## CELE_M01H9.3 – Expressed conserved protein in Caenorhabditis elegans

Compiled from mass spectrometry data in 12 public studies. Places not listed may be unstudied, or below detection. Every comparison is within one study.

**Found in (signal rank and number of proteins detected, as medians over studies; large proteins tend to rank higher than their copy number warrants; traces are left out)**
- dauer larva — rank 1500 of 3100 (1 study)
- whole body — rank 2000 of 3300 (2 studies, 1300 to 2700)
- whole organism — rank 2200 of 3500 (3 studies, 1500 to 2500)
- young adult — rank 2800 of 5400 (1 study)

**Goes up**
- single whole adult Caenorhabditis elegans worms; adult day 10 vs adult day 5: 3x (n=10)
- single whole aged Caenorhabditis elegans worms; mobility class C vs mobility class A: 1.7x (n=10)
- whole L1 larvae of Caenorhabditis elegans (wild type N2); UV-B (60 mJ/cm2, 6 h) vs mock treatment: 2.4x (n=5)
- whole L1 larvae of Caenorhabditis elegans lin-52(n771) mutants; UV-B (60 mJ/cm2, 6 h) vs mock treatment: 2.1x (n=5)
- soluble fraction of lysate from non-synchronized hsp-17 deletion Caenorhabditis elegans heated at 37 °C; added Hsp17 vs no added chaperone: 2x (n=4)
- soluble fraction of lysate from non-synchronized hsp-17 deletion Caenorhabditis elegans heated at 37 °C; added Sip1 vs no added chaperone: 1.7x (n=4)
- whole adult C. elegans worms; day 5 vs day 1 of adulthood, wild type: 4.5x (n=4)
- whole adult C. elegans worms; day 15 vs day 1 of adulthood, wild type: 3.3x (n=4)
- whole adult C. elegans worms; daf-2(e1370) vs wild type, both at day 15 of adulthood: 8.2x (n=4)
- whole adult Caenorhabditis elegans worms fed E. coli HT115; ncl-1 RNAi vs control RNAi at adult day 2: 2.7x (n=5)
- whole adult Caenorhabditis elegans worms fed E. coli HT115; ncl-1 RNAi vs control RNAi at adult day 12: 1.5x (n=5)
- whole adult Caenorhabditis elegans worms fed E. coli HT115; adult day 12 vs adult day 2, both control RNAi: 5.4x (n=5)
- whole wild-type Caenorhabditis elegans worms grown on E. coli; metformin (100 mM) vs untreated, in wild-type worms: 1.8x (n=3)
- 1-day-old adult Caenorhabditis elegans wild-type worms; cisplatin (300 ug/ml, 6 h) vs untreated: 2.2x (n=4)

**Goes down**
- whole daf-2(e1370) mutant Caenorhabditis elegans larvae; L3 larvae (exiting dauer) vs dauer larvae: quantified only in dauer (n=3)

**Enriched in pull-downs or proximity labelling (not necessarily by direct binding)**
- streptavidin pull-downs of biotinylated proteins from whole Caenorhabditis elegans animals; DAF-16::TurboID pull-down vs control line pull-down, wild-type background: 24x (n=3)